## rpoA – DNA-directed RNA polymerase subunit alpha in Pseudomonas putida

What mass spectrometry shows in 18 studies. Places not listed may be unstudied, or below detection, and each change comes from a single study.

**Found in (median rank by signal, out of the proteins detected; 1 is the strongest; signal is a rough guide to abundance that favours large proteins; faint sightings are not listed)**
- cultured cells; #42 of 2000 (17 studies, middle half 36 to 71)

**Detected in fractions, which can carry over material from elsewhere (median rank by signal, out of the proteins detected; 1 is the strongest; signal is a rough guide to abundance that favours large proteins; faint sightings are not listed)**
- cultured cells, membranes; #96 of 2400 (1 study)

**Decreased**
- Pseudomonas putida KT2440 CRISPRi strains engineered for isoprenol production | CRISPRi PP_0812+PP_0813+PP_0814 vs control strain | 1.5× (n=3)